Title: Listeria monocytogenes lmo1463 Cytidine deaminase

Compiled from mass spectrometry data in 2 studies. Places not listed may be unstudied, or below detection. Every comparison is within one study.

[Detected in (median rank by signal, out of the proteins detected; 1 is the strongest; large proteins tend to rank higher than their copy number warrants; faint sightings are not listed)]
• cultured cells	#510 of 2100 (1 study)

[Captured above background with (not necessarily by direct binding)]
• ClpP2-myc anti-c-Myc pull-down vs isotype control, at 20 °C [anti-c-Myc co-IPs from DSSO cross-linked Listeria monocytogenes EGD-e expressing ClpP2-myc]: quantified only in ClpP2 bait 20 °C (n=4)
• ClpP2-myc anti-c-Myc pull-down vs isotype control, at 42 °C [anti-c-Myc co-IPs from DSSO cross-linked Listeria monocytogenes EGD-e expressing ClpP2-myc]: 390x (n=4)